# ETFB Electron transfer flavoprotein subunit beta, Homo sapiens (entries 1 to 245 of 1229)

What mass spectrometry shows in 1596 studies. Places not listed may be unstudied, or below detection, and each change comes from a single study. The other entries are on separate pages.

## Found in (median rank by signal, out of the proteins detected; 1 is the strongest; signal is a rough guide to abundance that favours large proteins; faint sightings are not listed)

primary hepatocytes: no. 69 of 4900 (3 studies, 56 to 140)
kidney tubules: no. 80 of 5000 (1 study)
VL-17A cells: no. 91 of 6100 (1 study)
Huh7 cells (Homo sapiens with MERS coronavirus): no. 110 of 6900 (1 study)
left ventricle myocardium: no. 71 of 2700 (3 studies, 59 to 140)
induced hepatocytes: no. 110 of 5900 (1 study)
LNCaP cells: no. 110 of 5000 (8 studies, middle half 70 to 210)
hepatocyte spheroids: no. 85 of 3200 (3 studies, 72 to 150)
prostate tumor orthograft (Homo sapiens with Mus musculus): no. 83 of 3000 (1 study)
right atrium: no. 110 of 5200 (2 studies)
Calu-3 cells: no. 140 of 7400 (2 studies, 99 to 170)
right ventricle myocardium: no. 81 of 2600 (1 study)
jejunal enterocytes: no. 120 of 6200 (1 study)
liver spheroids: no. 99 of 3700 (2 studies, 79 to 120)
intestinal organoid monolayers (Homo sapiens with microbial community): no. 130 of 6300 (1 study)
heart: no. 82 of 2400 (6 studies, 24 to 150)
colon goblet cells: no. 140 of 6800 (1 study)
2-cell embryo: no. 140 of 6100 (1 study)
cardiac microtissue: no. 100 of 3300 (1 study)
interventricular septum: no. 130 of 5400 (1 study)
hepatocytes: no. 110 of 3500 (7 studies, 57 to 170)
germinal vesicle oocytes: no. 140 of 6000 (1 study)
differentiated neurons: no. 100 of 3200 (1 study)
left atrium: no. 140 of 5300 (1 study)
left ventricle: no. 140 of 5000 (5 studies, 50 to 150)
Huh7 cells (Homo sapiens with SARS coronavirus): no. 160 of 6500 (1 study)
prostate cancer organoids: no. 170 of 7100 (1 study)
liver: no. 140 of 4700 (21 studies, middle half 78 to 210)
TT cells: no. 180 of 8100 (1 study)
choroid plexus organoids: no. 170 of 6300 (1 study)
occipital artery: no. 140 of 4200 (1 study)
astrocytes (Homo sapiens with Human immunodeficiency virus 1 with Severe acute respiratory syndrome coronavirus 2): no. 160 of 5600 (1 study)
heart left ventricle: no. 120 of 3100 (5 studies, 54 to 160)
kidney: no. 120 of 2700 (10 studies, middle half 93 to 170)
pancreatic ductal adenocarcinoma xenograft (Homo sapiens with Mus musculus): no. 120 of 2800 (1 study)
HEK293A cells: no. 150 of 4400 (1 study)
KM12C cells: no. 200 of 6800 (1 study)
kidney tubulointerstitium: no. 200 of 6800 (1 study)
rectal cancer: no. 160 of 4000 (1 study)
LS1034 cells: no. 220 of 7900 (1 study)
kidney cortex: no. 140 of 3100 (3 studies, 85 to 330)
pheochromocytoma cells: no. 160 of 3600 (1 study)
SW1463 cells: no. 240 of 8600 (1 study)
Hep3B2.1-7 cells: no. 210 of 6600 (1 study)
HepaRG cells: no. 120 of 2200 (3 studies, 94 to 170)
leukemic stem/progenitor cells: no. 240 of 7800 (1 study)
valve interstitial cells: no. 230 of 7600 (1 study)
mobilized peripheral blood CD34+ cells: no. 250 of 8300 (1 study)
jejunal mucosa: no. 220 of 6400 (1 study)
blastocyst: no. 210 of 5800 (1 study)
astrocytes (Homo sapiens with Severe acute respiratory syndrome coronavirus 2): no. 210 of 5600 (1 study)
colorectal adenoma: no. 200 of 5200 (2 studies, 84 to 320)
LS180 cells: no. 290 of 11000 (1 study)
MEG-01 cells: no. 240 of 7300 (2 studies, 100 to 380)
adrenal gland: no. 220 of 6300 (3 studies, 110 to 260)
pericytes: no. 230 of 6500 (1 study)
KYSE-270 cells: no. 270 of 8300 (1 study)
CD34+ hematopoietic stem/progenitor cells: no. 250 of 7000 (1 study)
ReN-derived astrocytes: no. 150 of 2300 (1 study)
C3A cells: no. 180 of 3400 (1 study)
SF188 cells: no. 160 of 2800 (1 study)
LPS141 cells: no. 250 of 6600 (1 study)
hepatocyte-like cells: no. 180 of 3300 (1 study)
Huh1 cells: no. 240 of 5900 (2 studies, 130 to 350)
pericytes (Homo sapiens with Severe acute respiratory syndrome coronavirus 2): no. 250 of 6500 (1 study)
LGG275 astrocytoma cells: no. 230 of 5300 (1 study)
Huh7 cells: no. 260 of 6500 (14 studies, middle half 200 to 390)
patient-derived tumoroids: no. 260 of 6600 (1 study)
soleus muscle: no. 220 of 4700 (2 studies, 120 to 320)
pericytes (Homo sapiens with Human immunodeficiency virus 1 with Severe acute respiratory syndrome coronavirus 2): no. 260 of 6500 (1 study)
CaOV3 cells: no. 230 of 5000 (1 study)
myocardium: no. 170 of 2800 (1 study)
HepG2 cells: no. 250 of 5800 (21 studies, middle half 160 to 410)
small intestine epithelium: no. 98 of 890 (1 study)
left atrial appendage: no. 160 of 2200 (1 study)
SK-MEL-28 cells: no. 280 of 7000 (2 studies, 230 to 330)
AML cells: no. 260 of 5800 (4 studies, 200 to 960)
transplanted colon organoids: no. 230 of 4700 (1 study)
N/TERT-1 keratinocytes: no. 280 of 6900 (1 study)
KM12SM cells: no. 280 of 6700 (1 study)
KCNR cells: no. 320 of 8700 (1 study)
temporal artery: no. 220 of 4200 (1 study)
Flp-In T-REx 293 cells: no. 310 of 8300 (1 study)
lymphoma cell lines: no. 330 of 9100 (1 study)
IMR-90 cells: no. 300 of 7500 (1 study)
MKN45 cells: no. 170 of 2400 (1 study)
HT-29 cells: no. 290 of 7100 (6 studies, 120 to 860)
A549 cells (Homo sapiens with Influenza A virus): no. 300 of 7100 (4 studies, 210 to 400)
BT-20 cells: no. 270 of 6000 (2 studies, 240 to 310)
iPSC-derived dopaminergic neurons: no. 330 of 8800 (1 study)
HepAD38 cells: no. 240 of 4400 (1 study)
22Rv1 cells: no. 260 of 5100 (9 studies, middle half 220 to 340)
proximal tubular epithelial cells: no. 290 of 6400 (1 study)
KKU-100 cells: no. 41 of 130 (1 study)
right atrial appendage: no. 230 of 3900 (1 study)
low-grade serous ovarian carcinoma cell lines: no. 270 of 5500 (1 study)
HCC1937 cells: no. 230 of 4100 (1 study)
BE(2)-C cells: no. 270 of 5400 (2 studies, 140 to 410)
EA.hy926 cells: no. 330 of 7900 (2 studies, 240 to 430)
liver microtissues: no. 140 of 1300 (1 study)
RPMI-8226 cells: no. 260 of 4900 (3 studies, 120 to 400)
H441 cells: no. 330 of 7600 (3 studies, 300 to 400)
SK-MEL-2 cells: no. 310 of 6600 (1 study)
HCCLM3 cells: no. 300 of 5800 (1 study)
exocrine pancreas: no. 290 of 5800 (2 studies, 250 to 340)
CD8+ CAR-T cells: no. 310 of 6400 (1 study)
PSN1 cells: no. 370 of 8900 (1 study)
SaOS-2 cells: no. 290 of 5400 (2 studies, 170 to 410)
iPSC-derived cardiomyocytes: no. 270 of 4600 (8 studies, middle half 220 to 390)
KM12L4a cells: no. 300 of 5600 (1 study)
skin tumor: no. 320 of 6500 (1 study)
lung adenocarcinoma cells: no. 310 of 5600 (3 studies, 240 to 880)
hepatic progenitor cells: no. 240 of 3400 (1 study)
BT12 cells: no. 200 of 2400 (1 study)
cardiac organoids: no. 300 of 5200 (2 studies, 290 to 300)
skin-derived mast cells: no. 260 of 4100 (1 study)
BT-474 cells: no. 320 of 5800 (4 studies, 160 to 400)
ileum: no. 250 of 3500 (1 study)
entorhinal cortex: no. 290 of 4800 (1 study)
perirhinal cortex: no. 290 of 4900 (1 study)
VCaP cells: no. 330 of 6300 (2 studies, 300 to 360)
peripheral blood leukocytes: no. 270 of 4100 (1 study)
IGROV1 cells: no. 300 of 5200 (1 study)
A549 cells: no. 330 of 6100 (32 studies, middle half 260 to 430)
MAST109 cells: no. 400 of 8700 (1 study)
colon: no. 290 of 4300 (9 studies, middle half 260 to 450)
PeTa cells: no. 260 of 3700 (1 study)
Purkinje cells: no. 260 of 3400 (1 study)
Calu-3 cells (Homo sapiens with Severe acute respiratory syndrome coronavirus 2): no. 380 of 7400 (4 studies, 140 to 760)
brown adipocytes: no. 250 of 3100 (1 study)
NUGC-4 cells: no. 220 of 2300 (1 study)
CA1 region of hippocampus: no. 330 of 5300 (1 study)
NCI-H23 cells: no. 330 of 5400 (2 studies, 170 to 490)
iPSC-derived astrocytes: no. 370 of 6800 (4 studies, 280 to 880)
OE19 cells: no. 260 of 3200 (1 study)
OECM-1 cells: no. 370 of 6700 (1 study)
MCF7 and T47D cells: no. 390 of 7400 (1 study)
enteroids: no. 360 of 6300 (1 study)
adipocytes: no. 280 of 3700 (2 studies, 140 to 420)
gastric cancer cell lines: no. 400 of 7500 (1 study)
T47D cells: no. 300 of 4300 (8 studies, middle half 250 to 350)
prostate cancer cells: no. 310 of 4500 (4 studies, 35 to 470)
colorectal cancer organoids: no. 320 of 4600 (4 studies, 81 to 400)
RERF-LC-KJ cells: no. 270 of 3300 (1 study)
H1792 cells: no. 250 of 2900 (1 study)
SW620 cells: no. 340 of 5000 (6 studies, 280 to 420)
K562 cells: no. 360 of 5900 (24 studies, middle half 260 to 590)
hepatic stellate cells: no. 380 of 6400 (1 study)
Kasumi-1 cells: no. 320 of 4500 (3 studies, 270 to 680)
H460 cells: no. 330 of 4800 (2 studies, 200 to 460)
jejunal enteroids: no. 390 of 6700 (1 study)
A549 cells (Homo sapiens with Influenza B virus): no. 350 of 5300 (1 study)
tubulointerstitium: no. 170 of 1300 (1 study)
oocytes: no. 210 of 1900 (1 study)
brainstem: no. 310 of 4000 (1 study)
adrenal medulla: no. 240 of 2400 (1 study)
NCI-H2030 cells: no. 370 of 5600 (2 studies, 210 to 520)
cancer cell lines: no. 410 of 6900 (2 studies, 300 to 520)
cholangiocytes: no. 420 of 7500 (1 study)
Caco-2 cells (Homo sapiens with Severe acute respiratory syndrome coronavirus 2): no. 360 of 5100 (4 studies, 220 to 360)
MCF7 cells: no. 320 of 4100 (38 studies, middle half 250 to 430)
liver metastasis: no. 420 of 7000 (1 study)
HBLAK cells: no. 250 of 2400 (1 study)
Huh7 cells (Homo sapiens with Severe acute respiratory syndrome coronavirus 2): no. 390 of 5900 (2 studies, 280 to 490)
pancreas: no. 300 of 3600 (6 studies, 180 to 650)
MD55A3 cells: no. 450 of 7700 (1 study)
Mast97 cells: no. 480 of 8700 (1 study)
colon mucosa: no. 320 of 3700 (4 studies, 260 to 650)
A431 cells: no. 400 of 6200 (4 studies, 210 to 570)
telencephalic organoids: no. 400 of 5900 (1 study)
NCI-H292 cells: no. 230 of 2000 (1 study)
imBMEP-A cells: no. 310 of 3500 (1 study)
WaGa cells (Homo sapiens with Merkel cell polyomavirus): no. 340 of 4200 (1 study)
Merkel cell carcinoma xenograft tumor (Homo sapiens with Mus musculus): no. 540 of 11000 (1 study)
Caco-2 cells: no. 350 of 4500 (7 studies, 79 to 660)
adipose tissue mast cells: no. 290 of 3000 (1 study)
stem cell-derived cardiomyocyte aggregates: no. 330 of 4000 (1 study)
thoracic aorta: no. 440 of 6800 (1 study)
LNCaP AI cells: no. 440 of 6700 (1 study)
HAP1 cells: no. 440 of 7000 (12 studies, middle half 350 to 580)
microglia: no. 450 of 7200 (1 study)
U-87 MG cells: no. 380 of 5200 (4 studies, 330 to 760)
aortic smooth muscle cells: no. 390 of 5300 (1 study)
iPSC-derived midbrain dopaminergic neurons: no. 450 of 6800 (2 studies, 320 to 570)
SW480 cells: no. 440 of 6500 (9 studies, middle half 400 to 570)
induced neurons: no. 420 of 5900 (5 studies, 230 to 940)
Expi293F cells: no. 320 of 3400 (1 study)
peripheral blood leukemia cells: no. 420 of 5600 (3 studies, 340 to 450)
craniopharyngioma: no. 330 of 3600 (1 study)
T-REx-293 cells: no. 470 of 7100 (2 studies, 360 to 570)
cultured cancer cells: no. 510 of 8300 (1 study)
pancreatic islets: no. 380 of 4700 (3 studies, 220 to 810)
chronic lymphocytic leukemia cells: no. 350 of 3800 (3 studies, 150 to 360)
OVSAHO cells: no. 400 of 5000 (1 study)
HSMM-C3 cells: no. 370 of 4100 (1 study)
skeletal muscle: no. 260 of 2100 (17 studies, middle half 230 to 340)
A2780 cells: no. 450 of 6100 (4 studies, 330 to 560)
COR-L24 cells: no. 530 of 8500 (1 study)
iPSC-derived cardiac cells: no. 470 of 6800 (1 study)
colon organoids: no. 330 of 3300 (3 studies, 200 to 530)
cervical squamous cell carcinoma cells: no. 460 of 6300 (1 study)
astrocytes: no. 370 of 4000 (3 studies, 260 to 440)
H4 cells: no. 420 of 5100 (1 study)
thyroid gland: no. 370 of 4000 (3 studies, 330 to 950)
peripheral blood AML blasts: no. 430 of 5500 (1 study)
MDA-MB-415 cells: no. 370 of 4000 (1 study)
MV4-11 cells: no. 460 of 6300 (6 studies, 350 to 740)
OMM2.3 cells: no. 330 of 3300 (1 study)
iPSC-derived macrophages: no. 390 of 4500 (4 studies, 260 to 760)
A375 cells: no. 440 of 5600 (16 studies, middle half 340 to 560)
cancer-associated fibroblasts: no. 480 of 6700 (2 studies, 340 to 620)
TEX cells: no. 480 of 6800 (1 study)
pancreatic neuroendocrine neoplasm: no. 490 of 7000 (1 study)
gingival epithelial cells: no. 200 of 1100 (1 study)
HEL cells: no. 440 of 5500 (1 study)
SUM159PT cells: no. 440 of 5600 (6 studies, 320 to 510)
acute myeloid leukemia cells: no. 390 of 4300 (1 study)
substantia nigra: no. 420 of 4800 (3 studies, 400 to 500)
urothelial cells: no. 520 of 7500 (1 study)
LP-1 cells: no. 540 of 8100 (1 study)
MKL-1 cells (Homo sapiens with Merkel cell polyomavirus): no. 380 of 3900 (1 study)
pancreatic β-like cell spheroids: no. 290 of 2400 (1 study)
BJ fibroblasts: no. 300 of 2500 (1 study)
AML blasts: no. 460 of 5800 (2 studies, 400 to 510)
RH36 cells: no. 390 of 4300 (1 study)
AMO-1 cells: no. 380 of 3900 (2 studies, 230 to 530)
SK-N-BE(2)-C cells: no. 420 of 4700 (1 study)
tumor pericytes: no. 460 of 5600 (1 study)
RT-112 cells: no. 310 of 2600 (1 study)
HK-2 cells: no. 420 of 4600 (2 studies, 360 to 470)
skin mast cells: no. 330 of 2900 (1 study)
hippocampus: no. 400 of 4100 (4 studies, 310 to 570)
SU.86.86 cells: no. 550 of 7900 (1 study)
DAOY cells: no. 480 of 5900 (2 studies, 140 to 810)
HEK293T cells: no. 430 of 4700 (50 studies, middle half 370 to 670)
iPSC-derived microglia: no. 430 of 4800 (4 studies, 200 to 660)
UMRC-2 cells: no. 310 of 2400 (1 study)
urothelial cells (Homo sapiens with BK polyomavirus): no. 550 of 7500 (1 study)
endothelial colony forming cells: no. 580 of 8300 (1 study)
HEK293 Flp-In cells: no. 580 of 8400 (1 study)
Panc 10.05 cells: no. 470 of 5500 (1 study)
H4 neuroglioma cells: no. 380 of 3500 (1 study)
RC-K8 cells: no. 570 of 7800 (1 study)
HEK293T cells (Homo sapiens with Human immunodeficiency virus 1): no. 190 of 890 (1 study)
Huh7 cells (Homo sapiens with Dengue virus): no. 280 of 1800 (1 study)